## VAPB, VAMP associated protein B and C, Chlorocebus sabaeus

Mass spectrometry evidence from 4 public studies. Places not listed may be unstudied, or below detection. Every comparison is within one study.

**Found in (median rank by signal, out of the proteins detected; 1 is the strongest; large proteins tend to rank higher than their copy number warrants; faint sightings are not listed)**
  COS-7 cells; rank 500 of 7900 (1 study)
  Vero E6 cells; rank 2600 of 6100 (1 study)
  Vero E6 cells (Chlorocebus sabaeus with Severe acute respiratory syndrome coronavirus 2); rank 2200 of 4400 (3 studies, 480 to 2500)